GPI transamidase component GPI16, putative (PF3D7_1122100) in Plasmodium falciparum [Q8IIE5]

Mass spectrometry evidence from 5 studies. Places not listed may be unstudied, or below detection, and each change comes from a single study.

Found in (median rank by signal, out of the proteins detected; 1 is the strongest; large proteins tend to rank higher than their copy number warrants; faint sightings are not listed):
gametocytes | rank 900 of 4300 (1 study)
cultured cells | rank 1700 of 3800 (2 studies, 1600 to 1700)
stage V gametocytes | rank 1300 of 2300 (1 study)
asexual blood stage (Plasmodium falciparum with Homo sapiens) | rank 2500 of 5900 (1 study)
cultured cells (Plasmodium falciparum with Homo sapiens) | rank 1800 of 2500 (1 study)